== Protein abundance in Schwanniomyces etchellsii cells kept in freshwater YPD medium [1-324 of 1299] ==

Schwanniomyces etchellsii is a halotolerant yeast used for biocatalysis. Its genome has not been sequenced, so proteins were identified by matching to related yeasts such as Debaryomyces hansenii. In this experiment, cells grown in ordinary (freshwater) YPD to an OD600 of 7 were moved into fresh YPD and harvested three hours later. They serve as the control for a transfer into seawater-based medium.

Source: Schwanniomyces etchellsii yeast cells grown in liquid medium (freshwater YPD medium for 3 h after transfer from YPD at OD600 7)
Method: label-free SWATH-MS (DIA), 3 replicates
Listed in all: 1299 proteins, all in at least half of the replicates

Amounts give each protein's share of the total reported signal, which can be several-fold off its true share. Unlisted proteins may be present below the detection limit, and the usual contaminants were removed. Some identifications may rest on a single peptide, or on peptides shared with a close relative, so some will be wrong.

40S ribosomal protein S9-A (B9J08_000203) from Candidozyma auris: 2.2%; Small ribosomal subunit protein uS11 (DEHA2G15466g) from Debaryomyces hansenii: 1.6%; Glyceraldehyde-3-phosphate dehydrogenase (TDH3) from Scheffersomyces stipitis: 1.4%; alcohol dehydrogenase (ADH3) from Kluyveromyces marxianus: 1.3%; Phosphoglycerate kinase (Piso0_002347) from Pichia sorbitophila: 1.3%; Phosphoglycerate mutase (DEHA2E21054g) from Debaryomyces hansenii: 1.2%; Pyruvate decarboxylase (PGUG_03175) from Meyerozyma guilliermondii: 1.2%; thioredoxin-dependent peroxiredoxin (CANTEDRAFT_105702) from Candida tenuis: 1.1%; 60S ribosomal protein L28 (BN7_6658) from Wickerhamomyces ciferrii: 1.1%; ADP/ATP translocase (BRENAR_LOCUS3256) from Brettanomyces naardenensis: 0.96%; ADP-ribosylation factor (DEHA2E02002g) from Debaryomyces hansenii: 0.95%; Nucleoside diphosphate kinase (CTRG_05975) from Candida tropicalis: 0.94%; alcohol dehydrogenase (KAFR0L02010) from Kazachstania africana: 0.92%; ATP-dependent RNA helicase eIF4A (Piso0_004780) from Pichia sorbitophila: 0.9%; ATP synthase subunit alpha (CANTEDRAFT_124062) from Candida tenuis: 0.87%; Ribosomal protein L19 (CAWG_02763) from Candida albicans: 0.87%; A0A510P027: 0.86%; DEHA2E14498p (DEHA2E14498g) from Debaryomyces hansenii: 0.84%; thioredoxin-dependent peroxiredoxin (HPODL_00527) from Ogataea parapolymorpha: 0.84%; ADP/ATP translocase (NCAS0A10880) from Naumovozyma castellii: 0.81%; Ribosomal protein L14b/L23e (CANTEDRAFT_121943) from Candida tenuis: 0.81%; DEHA2G14476p (DEHA2G14476g) from Debaryomyces hansenii: 0.79%; 40S ribosomal protein S28 (CPAR2_702290) from Candida parapsilosis: 0.76%; DEHA2E22946p (DEHA2E22946g) from Debaryomyces hansenii: 0.74%; ATP synthase subunit beta (CPAR2_402220) from Candida parapsilosis: 0.7%; DEHA2B14344p (DEHA2B14344g) from Debaryomyces hansenii: 0.69%; 60S acidic ribosomal protein P0 (Piso0_004886) from Pichia sorbitophila: 0.69%.
R9XEF4: 0.69%; Peptidyl-prolyl cis-trans isomerase (LELG_05088) from Lodderomyces elongisporus: 0.68%; pyridoxal 5'-phosphate synthase (glutamine hydrolyzing) (SNZ3) from Saccharomyces cerevisiae: 0.66%; Phosphoglycerate kinase (AWRI3580_g2565) from Hanseniaspora uvarum: 0.65%; Thioredoxin (G210_0108) from Candida maltosa: 0.63%; ATP synthase subunit alpha (Cd36_04360) from Candida dubliniensis: 0.63%; 60S ribosomal protein L36 (B9J08_000727) from Candidozyma auris: 0.63%; Actin (DEHA2D05412g) from Debaryomyces hansenii: 0.62%; S16a (BN1211_2206) from Cyberlindnera jadinii: 0.61%; Peptidyl-prolyl cis-trans isomerase (WICANDRAFT_61204) from Wickerhamomyces anomalus: 0.61%; alcohol dehydrogenase (CAWG_04871) from Candida albicans: 0.6%; 60S ribosomal protein L20 (G210_1146) from Candida maltosa: 0.6%; 40S ribosomal protein s13 (RHTO_04326) from Rhodotorula toruloides: 0.59%; Small ribosomal subunit protein uS10 (DEHA2A11198g) from Debaryomyces hansenii: 0.56%; phosphopyruvate hydratase (KAFR0B04430) from Kazachstania africana: 0.56%; 60S ribosomal protein L13 (CTRG_04337) from Candida tropicalis: 0.55%; 60S ribosomal protein L6 (LELG_01346) from Lodderomyces elongisporus: 0.53%; DEHA2G02992p (DEHA2G02992g) from Debaryomyces hansenii: 0.51%; 40S ribosomal protein S24 (Kpol_411p11) from Vanderwaltozyma polyspora: 0.5%; alcohol dehydrogenase (ADH2) from Candida boidinii: 0.5%; 40S ribosomal protein S27 (DEHA2E03652g) from Debaryomyces hansenii: 0.48%; Adenosylhomocysteinase (CPAR2_101020) from Candida parapsilosis: 0.48%; DEHA2G16082p (DEHA2G16082g) from Debaryomyces hansenii: 0.47%; Translation elongation factor 1-alpha (I3Y112) from Pichia etchellsii: 0.45%; DEHA2F16566p (DEHA2F16566g) from Debaryomyces hansenii: 0.44%; Nucleoside diphosphate kinase (Piso0_002450) from Pichia sorbitophila: 0.42%; Small ribosomal subunit protein eS7 (RPS7A) from Candida albicans: 0.42%.
60S ribosomal protein L13 (DEHA2D08536g) from Debaryomyces hansenii: 0.42%; 60S acidic ribosomal protein P0 (B9J08_000711) from Candidozyma auris: 0.41%; 60S ribosomal protein L21-A (CANTEDRAFT_112355) from Candida tenuis: 0.4%; DEHA2G13508p (DEHA2G13508g) from Debaryomyces hansenii: 0.39%; 60S ribosomal protein L25 (PGUG_02624) from Meyerozyma guilliermondii: 0.38%; DEHA2G18348p (DEHA2G18348g) from Debaryomyces hansenii: 0.38%; Sphingolipid long chain base-responsive protein PIL1 (CTRG_01890) from Candida tropicalis: 0.38%; Aconitate hydratase, mitochondrial (Piso0_000062) from Pichia sorbitophila: 0.37%; 60S ribosomal protein L14 (HPODL_01852) from Ogataea parapolymorpha: 0.36%; non-chaperonin molecular chaperone ATPase (HPODL_02202) from Ogataea parapolymorpha: 0.35%; Ribosomal protein, small subunit, putative (RPS13) from Candida dubliniensis: 0.35%; Ribosomal protein L5 (PICST_76097) from Scheffersomyces stipitis: 0.35%; 40S ribosomal protein S16 (KNAG0E02060) from Huiozyma naganishii: 0.35%; Succinate--CoA ligase [ADP-forming] subunit beta, mitochondrial (CORT_0D04850) from Candida orthopsilosis: 0.34%; Large ribosomal subunit protein uL3 (CTRG_01867) from Candida tropicalis: 0.34%; Phosphotransferase (Piso0_002401) from Pichia sorbitophila: 0.34%; 60S ribosomal protein L6 (CANINC_004474) from Pichia inconspicua: 0.34%; Uncharacterized protein (Ecym_4678) from Eremothecium cymbalariae: 0.33%; Piso0_003783 protein (Piso0_003783) from Pichia sorbitophila: 0.33%; Ribosomal protein of the large subunit, putative (Cd36_82430) from Candida dubliniensis: 0.33%; Ribosomal protein (BN7_5263) from Wickerhamomyces ciferrii: 0.32%; Glucose-6-phosphate isomerase (PGI1) from Cyberlindnera jadinii: 0.32%; Small ribosomal subunit protein uS7 domain-containing protein (NDAI0J00520) from Naumovozyma dairenensis: 0.32%; Ribosomal protein (DEHA2C04048g) from Debaryomyces hansenii: 0.31%; Isocitrate dehydrogenase [NAD] subunit 1, mitochondrial (Piso0_003414) from Pichia sorbitophila: 0.31%; 40S ribosomal protein S4 (CYBJADRAFT_194426) from Cyberlindnera jadinii: 0.3%; Guanylate kinase (Piso0_000914) from Pichia sorbitophila: 0.3%.
Saccharopine dehydrogenase [NAD(+), L-lysine-forming] (LYS1) from Candida parapsilosis: 0.3%; 60S ribosomal protein L20 (CANTEDRAFT_115867) from Candida tenuis: 0.29%; Regulation of redox homeostasis (PICST_73480) from Scheffersomyces stipitis: 0.29%; Ribosomal protein, large subunit, putative (G210_1576) from Candida maltosa: 0.29%; Adenosylhomocysteinase (CAWG_04800) from Candida albicans: 0.28%; DEHA2E13486p (DEHA2E13486g) from Debaryomyces hansenii: 0.28%; Ribosomal protein, large subunit, putative (G210_3935) from Candida maltosa: 0.28%; Protein BMH2 (CAWG_01062) from Candida albicans: 0.27%; Transaldolase (Rt10032_c09g3851) from Rhodotorula toruloides: 0.27%; Pyruvate dehydrogenase E1 component subunit beta (LELG_04443) from Lodderomyces elongisporus: 0.27%; ATP synthase subunit beta (Piso0_002624) from Pichia sorbitophila: 0.26%; Piso0_003990 protein (Piso0_003990) from Pichia sorbitophila: 0.26%; Glyceraldehyde-3-phosphate dehydrogenase (GAP3) from Kluyveromyces marxianus: 0.25%; Piso0_001331 protein (Piso0_001331) from Pichia sorbitophila: 0.25%; 40S ribosomal protein S24 (DEHA2G03718g) from Debaryomyces hansenii: 0.25%; DEHA2D16456p (DEHA2D16456g) from Debaryomyces hansenii: 0.25%; 5-methyltetrahydropteroyltriglutamate--homocysteine S-methyltransferase (YALI0_E12683g) from Yarrowia lipolytica: 0.25%; 60S ribosomal protein L27 (RL27) from Scheffersomyces stipitis: 0.24%; 40S ribosomal protein S22-A (NCAS0I03050) from Naumovozyma castellii: 0.24%; Cytochrome c oxidase subunit 9, mitochondrial (TBLA0A06390) from Henningerozyma blattae: 0.24%; Piso0_003879 protein (Piso0_003879) from Pichia sorbitophila: 0.24%; GTP-binding nuclear protein (DEHA2F01980g) from Debaryomyces hansenii: 0.24%; Glucose-6-phosphate isomerase (DEHA2F13156g) from Debaryomyces hansenii: 0.24%; 60S ribosomal protein L8 (Piso0_000645) from Pichia sorbitophila: 0.24%; non-chaperonin molecular chaperone ATPase (Piso0_001348) from Pichia sorbitophila: 0.23%; 60S large subunit ribosomal protein (RPL31B) from Scheffersomyces stipitis: 0.23%; Small ribosomal subunit protein uS5 (PGUG_02021) from Meyerozyma guilliermondii: 0.23%.
DEHA2A13992p (DEHA2A13992g) from Debaryomyces hansenii: 0.23%; 60S ribosomal protein L8 (RPL8B) from Scheffersomyces stipitis: 0.22%; Transaldolase (PGUG_00294) from Meyerozyma guilliermondii: 0.22%; Ribosomal protein (KLLA0_B02002g) from Kluyveromyces lactis: 0.22%; Piso0_001632 protein (Piso0_001632) from Pichia sorbitophila: 0.22%; Cytochrome c oxidase subunit 2 (B0LCF0) from Pichia etchellsii: 0.22%; Large ribosomal subunit protein eL38 (CLUG_03083) from Clavispora lusitaniae: 0.22%; Fructose-bisphosphate aldolase (RHOBADRAFT_64853) from Rhodotorula graminis: 0.21%; ATP synthase subunit alpha (PGUG_01133) from Meyerozyma guilliermondii: 0.21%; Actin (act1) from Pichia etchellsii: 0.2%; 60S ribosomal protein L7, putative (Cd36_05400) from Candida dubliniensis: 0.2%; 1,3-beta-glucanosyltransferase (PGUG_02099) from Meyerozyma guilliermondii: 0.2%; Histidine kinase/HSP90-like ATPase domain-containing protein (CLUG_00997) from Clavispora lusitaniae: 0.2%; Small ribosomal subunit protein uS3 (DEHA2G22770g) from Debaryomyces hansenii: 0.2%; ATP synthase subunit alpha (CORT_0B06550) from Candida orthopsilosis: 0.2%; Fructose-bisphosphate aldolase (CLUG_02126) from Clavispora lusitaniae: 0.19%; ARAD1C04950p (GNLVRS02_ARAD1C04950g) from Blastobotrys adeninivorans: 0.19%; Ribosomal protein L15 (PGUG_03816) from Meyerozyma guilliermondii: 0.19%; 60S ribosomal protein L21-A (Ecym_7046) from Eremothecium cymbalariae: 0.19%; Importin N-terminal domain-containing protein (AB675_12089) from Cyphellophora attinorum: 0.19%; ADP/ATP translocase (Piso0_005532) from Pichia sorbitophila: 0.19%; Heat shock protein Hsp88 (G210_1718) from Candida maltosa: 0.18%; Small ribosomal subunit protein RACK1 (DEHA2F21890g) from Debaryomyces hansenii: 0.18%; 40S ribosomal protein S4 (CANTEDRAFT_113586) from Candida tenuis: 0.18%; Histone acetyltransferase type B catalytic subunit (CYBJADRAFT_193429) from Cyberlindnera jadinii: 0.18%; Saccharopine dehydrogenase [NADP(+), L-glutamate-forming] (B9J08_002375) from Candidozyma auris: 0.18%; Small ribosomal subunit protein uS2 (RPS0) from Candida maltosa: 0.18%.
I2JUP0: 0.18%; Isocitrate dehydrogenase [NAD] subunit 2, mitochondrial (Piso0_000999) from Pichia sorbitophila: 0.18%; Adenosine kinase (HPODL_02448) from Ogataea parapolymorpha: 0.18%; 60S ribosomal protein L12-B (RPL12B) from Komagataella phaffii: 0.17%; Ribosomal protein L31e (CANTEDRAFT_112311) from Candida tenuis: 0.17%; DEKNAAC101653 (BRENAR_LOCUS1599) from Brettanomyces naardenensis: 0.17%; Dihydrolipoyl dehydrogenase (PGUG_01180) from Meyerozyma guilliermondii: 0.17%; Large ribosomal subunit protein eL38 (PICST_41276) from Scheffersomyces stipitis: 0.17%; 40S ribosomal protein S25 (G210_1557) from Candida maltosa: 0.17%; GTP-binding protein YPT1 (YPT1) from Kluyveromyces marxianus: 0.16%; Elongation factor 2 (CANINC_002906) from Pichia inconspicua: 0.16%; Large ribosomal subunit protein uL3 (Piso0_005857) from Pichia sorbitophila: 0.16%; A0A202G8H2: 0.16%; 5-methyltetrahydropteroyltriglutamate--homocysteine S-methyltransferase (BOH78_3606) from Pichia kudriavzevii: 0.16%; Small ribosomal subunit protein eS1 (RPS1) from Candidozyma auris: 0.16%; 60S ribosomal protein L2 (G210_5404) from Candida maltosa: 0.16%; ATP-dependent 6-phosphofructokinase (DEHA2D10186g) from Debaryomyces hansenii: 0.16%; Mitochondrial phosphate carrier protein (MIR1) from Kluyveromyces marxianus: 0.16%; Piso0_000434 protein (Piso0_000434) from Pichia sorbitophila: 0.16%; R9XBV0: 0.15%; Ornithine aminotransferase (Piso0_002614) from Pichia sorbitophila: 0.15%; Small ribosomal subunit protein uS2 (Piso0_000668) from Pichia sorbitophila: 0.15%; Isocitrate dehydrogenase [NAD] subunit 2, mitochondrial (DEHA2G05786g) from Debaryomyces hansenii: 0.15%; Malate dehydrogenase (CANTEDRAFT_115270) from Candida tenuis: 0.15%; Acetyl-coenzyme A synthetase (PGUG_04813) from Meyerozyma guilliermondii: 0.15%; Elongation factor 2 (Piso0_001001) from Pichia sorbitophila: 0.15%; Acetyltransferase component of pyruvate dehydrogenase complex (CORT_0H01640) from Candida orthopsilosis: 0.14%.
Ribosomal protein (AWRI3580_g2190) from Hanseniaspora uvarum: 0.14%; Long chain base Stimulates Phosphorylation (LSP1) from Scheffersomyces stipitis: 0.14%; 60S ribosomal protein L16 (CLUG_03440) from Clavispora lusitaniae: 0.14%; Ribosomal protein L19 (Piso0_001678) from Pichia sorbitophila: 0.14%; Ribosomal protein L2 (CANTEDRAFT_115525) from Candida tenuis: 0.14%; Fatty acid synthase subunit beta (CANTEDRAFT_107026) from Candida tenuis: 0.14%; Fructose-bisphosphate aldolase (AWRI3580_g273) from Hanseniaspora uvarum: 0.14%; ATP synthase subunit alpha (ATP1) from Komagataella phaffii: 0.14%; Ras-related protein SEC4 (DEHA2F07568g) from Debaryomyces hansenii: 0.14%; 60S ribosomal protein L13 (Q875M0) from Kluyveromyces lactis: 0.14%; Fatty acid synthase subunit beta (HYPBUDRAFT_109240) from Hyphopichia burtonii: 0.14%; Piso0_001675 protein (Piso0_001675) from Pichia sorbitophila: 0.14%; Isocitrate dehydrogenase [NADP] (KAFR0H03160) from Kazachstania africana: 0.14%; Thioredoxin reductase (CPAR2_303180) from Candida parapsilosis: 0.14%; Glyceraldehyde-3-phosphate dehydrogenase (LELG_03012) from Lodderomyces elongisporus: 0.14%; Phosphomannomutase (CORT_0B07700) from Candida orthopsilosis: 0.13%; Serine/threonine-protein phosphatase (CLUG_01488) from Clavispora lusitaniae: 0.13%; DEHA2C16654p (DEHA2C16654g) from Debaryomyces hansenii: 0.13%; Uncharacterized protein (KNAG0H02730) from Huiozyma naganishii: 0.13%; L-lactate dehydrogenase (KLTH0G19536g) from Lachancea thermotolerans: 0.13%; Tubulin alpha chain (DEHA2A02992g) from Debaryomyces hansenii: 0.13%; Citrate synthase (CTRG_00747) from Candida tropicalis: 0.13%; Large ribosomal subunit protein eL32 (RPL32) from Candida albicans: 0.13%; Argininosuccinate synthase (DEHA2B02420g) from Debaryomyces hansenii: 0.13%; Elongation factor 1-beta (B9J08_000914) from Candidozyma auris: 0.13%; A0A0C9MBN9: 0.13%; Pyruvate decarboxylase 1 (PDC1) from Scheffersomyces stipitis: 0.12%.
A0A2H0ZSS1: 0.12%; Piso0_000974 protein (Piso0_000974) from Pichia sorbitophila: 0.12%; DEHA2E05148p (DEHA2E05148g) from Debaryomyces hansenii: 0.12%; Homocysteine/cysteine synthase (PICST_31162) from Scheffersomyces stipitis: 0.12%; Phosphotransferase (B9J08_002566) from Candidozyma auris: 0.12%; non-chaperonin molecular chaperone ATPase (PGUG_01956) from Meyerozyma guilliermondii: 0.12%; 60S ribosomal protein L6 (Piso0_003918) from Pichia sorbitophila: 0.12%; Small ribosomal subunit protein uS5 (Piso0_001423) from Pichia sorbitophila: 0.12%; Small ribosomal subunit protein eS1 (RPS1) from Cyberlindnera jadinii: 0.12%; Multiprotein-bridging factor 1 (G210_2957) from Candida maltosa: 0.12%; A0A202G6T0: 0.12%; Malate dehydrogenase (CTRG_00226) from Candida tropicalis: 0.12%; 6-phosphogluconate dehydrogenase, decarboxylating (Piso0_000277) from Pichia sorbitophila: 0.12%; Phosphomannomutase (SEC53) from Rhodotorula mucilaginosa: 0.12%; Clp R domain-containing protein (B9J08_000476) from Candidozyma auris: 0.12%; Acetyl-coenzyme A synthetase (Kpol_397p5) from Vanderwaltozyma polyspora: 0.11%; L33 (KLTH0G17666g) from Lachancea thermotolerans: 0.11%; Aconitate hydratase, mitochondrial (CORT_0D05820) from Candida orthopsilosis: 0.11%; Ribosomal 60S subunit protein L32 (RPL32) from Sugiyamaella lignohabitans: 0.11%; Protein transport protein, putative (G210_4373) from Candida maltosa: 0.11%; Translation elongation factor eEF1 gamma (TEF4) from Scheffersomyces stipitis: 0.11%; Fatty acid synthase subunit beta (ASCRUDRAFT_39957) from Ascoidea rubescens: 0.11%; DEHA2B05544p (DEHA2B05544g) from Debaryomyces hansenii: 0.11%; phosphopyruvate hydratase (B9J08_000274) from Candidozyma auris: 0.11%; C-1-tetrahydrofolate synthase, cytoplasmic (DEHA2G23650g) from Debaryomyces hansenii: 0.11%; Elongation factor 3 (B9J08_002813) from Candidozyma auris: 0.11%; V-type proton ATPase catalytic subunit A (VMA1) from Saccharomyces sp. DH1-1A: 0.1%.
Ribosomal protein L15 (KLLA0_F17633g) from Kluyveromyces lactis: 0.1%; Small ribosomal subunit protein RACK1 (Piso0_004901) from Pichia sorbitophila: 0.1%; Piso0_004255 protein (Piso0_004255) from Pichia sorbitophila: 0.1%; Small ribosomal subunit protein eS1 (RPS1) from Candida orthopsilosis: 0.1%; Fatty acid synthase subunit alpha (KUCA_T00005752001) from Kuraishia capsulata: 0.1%; DEHA2B05412p (DEHA2B05412g) from Debaryomyces hansenii: 0.1%; DEHA2E05808p (DEHA2E05808g) from Debaryomyces hansenii: 0.1%; Adenylate kinase (ADK1) from Candida orthopsilosis: 0.1%; Lanosterol 14-alpha demethylase (Piso0_005477) from Pichia sorbitophila: 0.1%; Inorganic pyrophosphatase (CORT_0C02940) from Candida orthopsilosis: 0.1%; 40S ribosomal protein S6 (Piso0_005814) from Pichia sorbitophila: 0.099%; Transketolase (PGUG_01282) from Meyerozyma guilliermondii: 0.099%; Membrane protein involved in vacuolar protein sorting (VPS70) from Scheffersomyces stipitis: 0.099%; Phosphoribosylaminoimidazole-succinocarboxamide synthase (CYBJADRAFT_167050) from Cyberlindnera jadinii: 0.098%; 5-methyltetrahydropteroyltriglutamate--homocysteine S-methyltransferase (CTRG_00928) from Candida tropicalis: 0.098%; Alanine--tRNA ligase (ALA1) from Candida tropicalis: 0.098%; Sterol 24-C-methyltransferase (TPHA0D02350) from Tetrapisispora phaffii: 0.097%; 40S ribosomal protein S26 (DEHA2B04686g) from Debaryomyces hansenii: 0.094%; non-chaperonin molecular chaperone ATPase (A0A0F7SXV6) from Phaffia rhodozyma: 0.093%; Lanosterol 14-alpha demethylase (ERG11) from Pichia kudriavzevii: 0.092%; Elongation factor 1-alpha (TBLA0F03090) from Henningerozyma blattae: 0.092%; Hsp90 chaperone (HSP82) from Komagataella phaffii: 0.092%; Inorganic pyrophosphatase (IPP1) from Scheffersomyces stipitis: 0.091%; A0A512UKM1: 0.09%; HFL079Wp (AW171_hschr63749) from Eremothecium sinecaudum: 0.09%; ATP synthase subunit gamma (CAWG_01483) from Candida albicans: 0.09%; A0A512UCU7: 0.089%.
40S ribosomal protein (PICST_85487) from Scheffersomyces stipitis: 0.088%; Cytochrome c (HPODL_04845) from Ogataea parapolymorpha: 0.088%; Malate synthase (MLS1.2) from Scheffersomyces stipitis: 0.088%; C-22 sterol desaturase ERG5 (CLUG_04246) from Clavispora lusitaniae: 0.088%; Coatomer subunit gamma (CLUG_02744) from Clavispora lusitaniae: 0.087%; Thiamine thiazole synthase (MPUL0C08720) from Metschnikowia aff.: 0.087%; Piso0_002529 protein (Piso0_002529) from Pichia sorbitophila: 0.084%; Peroxidase (HMPREF1120_00550) from Exophiala dermatitidis: 0.084%; Cytochrome c oxidase subunit 2 (cox2) from Candida frijolesensis: 0.084%; Mannose-1-phosphate guanyltransferase (Piso0_001182) from Pichia sorbitophila: 0.084%; Glucose-6-phosphate 1-dehydrogenase (Kpol_1015p12) from Vanderwaltozyma polyspora: 0.084%; cystathionine gamma-lyase (CYS3) from Scheffersomyces stipitis: 0.083%; 5-methyltetrahydropteroyltriglutamate--homocysteine S-methyltransferase (MET6) from Kluyveromyces marxianus: 0.083%; Cytochrome b-c1 complex subunit 8 (Piso0_003991) from Pichia sorbitophila: 0.082%; ATP synthase f chain mitochondrial (CANTEDRAFT_116168) from Candida tenuis: 0.082%; phosphopyruvate hydratase (BON22_4808) from Cyberlindnera fabianii: 0.082%; S-adenosylmethionine synthase (BON22_3931) from Cyberlindnera fabianii: 0.082%; A0A510PAP1: 0.082%; Fatty acid synthase subunit alpha (HYPBUDRAFT_152118) from Hyphopichia burtonii: 0.081%; I2JRL0: 0.08%; RP41 (WICANDRAFT_31956) from Wickerhamomyces anomalus: 0.08%; GTP-binding protein RHO1 (CANTEDRAFT_128943) from Candida tenuis: 0.08%; YL17 (BN7_2515) from Wickerhamomyces ciferrii: 0.079%; fumarate hydratase (FUM1) from Wickerhamomyces ciferrii: 0.079%; Acetyl-CoA hydrolase (HPODL_04251) from Ogataea parapolymorpha: 0.079%; KLLA0D12958p (KLLA0_D12958g) from Kluyveromyces lactis: 0.079%; asparagine--tRNA ligase (CANTEDRAFT_114485) from Candida tenuis: 0.078%.
Succinate dehydrogenase [ubiquinone] flavoprotein subunit, mitochondrial (Piso0_004289) from Pichia sorbitophila: 0.078%; Glucose-6-phosphate 1-dehydrogenase (CLUG_01870) from Clavispora lusitaniae: 0.077%; DEHA2B06094p (DEHA2B06094g) from Debaryomyces hansenii: 0.077%; 26S proteasome regulatory subunit 8 homolog (Piso0_005206) from Pichia sorbitophila: 0.077%; ferric-chelate reductase (NADPH) (DEHA2D01452g) from Debaryomyces hansenii: 0.077%; Piso0_005890 protein (Piso0_005890) from Pichia sorbitophila: 0.076%; Pyruvate kinase (PGUG_00716) from Meyerozyma guilliermondii: 0.076%; Elongation factor Tu (Piso0_003936) from Pichia sorbitophila: 0.076%; sterol 14alpha-demethylase (ERG11) from Candidozyma auris: 0.075%; Elongation factor Tu (B9J08_003238) from Candidozyma auris: 0.074%; Phosphotransferase (CLUG_02103) from Clavispora lusitaniae: 0.074%; phosphoglucomutase (alpha-D-glucose-1,6-bisphosphate-dependent) (Piso0_004513) from Pichia sorbitophila: 0.073%; S-methyl-5'-thioadenosine phosphorylase (MEU1) from Candida tenuis: 0.073%; Nascent polypeptide-associated complex subunit alpha (Piso0_000224) from Pichia sorbitophila: 0.073%; alcohol dehydrogenase (CANTEDRAFT_96524) from Candida tenuis: 0.073%; Glyceraldehyde-3-phosphate dehydrogenase (CANTEDRAFT_112531) from Candida tenuis: 0.072%; dihydroxy-acid dehydratase (G210_1673) from Candida maltosa: 0.072%; DEHA2E09966p (DEHA2E09966g) from Debaryomyces hansenii: 0.072%; homoisocitrate dehydrogenase (TPHA0C03410) from Tetrapisispora phaffii: 0.072%; A0A510NXY6: 0.071%; Ribosomal protein L37 (TBLA0A05250) from Henningerozyma blattae: 0.07%; Phospho-2-dehydro-3-deoxyheptonate aldolase (ARO3) from Scheffersomyces stipitis: 0.07%; Hydroxymethylglutaryl-CoA synthase (DEHA2A02926g) from Debaryomyces hansenii: 0.07%; Isocitrate dehydrogenase [NADP] (PaG_05537) from Moesziomyces aphidis: 0.07%; 2-oxoglutarate reductase (SER33) from Candida albicans: 0.07%; Protoplast secreted protein 2 (HPODL_00550) from Ogataea parapolymorpha: 0.069%; A0A510P0T3: 0.068%.
coproporphyrinogen oxidase (HEM13) from Candida albicans: 0.068%; Elongation factor 2 (CPAR2_211630) from Candida parapsilosis: 0.068%; RNA helicase (Piso0_003521) from Pichia sorbitophila: 0.067%; C-1-tetrahydrofolate synthase, cytoplasmic (PGUG_04085) from Meyerozyma guilliermondii: 0.067%; Mitochondrial thiamine pyrophosphate carrier 1 (CPAR2_805030) from Candida parapsilosis: 0.067%; Clp R domain-containing protein (PGUG_03470) from Meyerozyma guilliermondii: 0.067%; dihydrolipoyllysine-residue succinyltransferase (CAWG_02039) from Candida albicans: 0.067%; Succinate--CoA ligase [ADP-forming] subunit beta, mitochondrial (CYFA0S_01e12860g) from Cyberlindnera fabianii: 0.067%; Heat shock protein 60, mitochondrial (G210_0532) from Candida maltosa: 0.067%; Small ribosomal subunit protein eS12 (RPS12) from Candida albicans: 0.066%; Ketol-acid reductoisomerase, mitochondrial (B9J08_003440) from Candidozyma auris: 0.066%; Piso0_004714 protein (Piso0_004714) from Pichia sorbitophila: 0.066%; Mitochondrial thiamine pyrophosphate carrier 1 (YHM1) from Scheffersomyces stipitis: 0.066%; A0A2H1A7D4: 0.065%; Dihydroorotate dehydrogenase (quinone), mitochondrial (Cd36_09160) from Candida dubliniensis: 0.065%; C-1-tetrahydrofolate synthase, cytoplasmic (B9J08_005123) from Candidozyma auris: 0.064%; ATP-dependent RNA helicase SUB2 (Piso0_002620) from Pichia sorbitophila: 0.064%; HAD-like protein (CANTEDRAFT_114406) from Candida tenuis: 0.064%; Uncharacterized protein (B9J08_001910) from Candidozyma auris: 0.063%; 60S ribosomal protein L3 (RHOBADRAFT_45622) from Rhodotorula graminis: 0.063%; NADH dehydrogenase [ubiquinone] flavoprotein 1, mitochondrial (B9J08_003122) from Candidozyma auris: 0.062%; Clathrin heavy chain (DEHA2E04906g) from Debaryomyces hansenii: 0.062%; Large ribosomal subunit protein eL39 (SPOG_02529) from Schizosaccharomyces cryophilus: 0.062%; acetyl-CoA C-acetyltransferase (CAWG_04187) from Candida albicans: 0.062%; Rpl11 ribosomal protein (CORT_0B05610) from Candida orthopsilosis: 0.061%; Lysine--tRNA ligase (DEHA2F06820g) from Debaryomyces hansenii: 0.061%; Malate dehydrogenase (PGUG_01503) from Meyerozyma guilliermondii: 0.06%.

Ribosomal proteins and glycolytic and fermentative enzymes dominate the top of the list, as expected for fast-growing yeast on glucose. These include glyceraldehyde-3-phosphate dehydrogenase, phosphoglycerate kinase, pyruvate decarboxylase and several alcohol dehydrogenases. Gene names come from homologues in other yeast species, so several entries may correspond to a single S. etchellsii protein.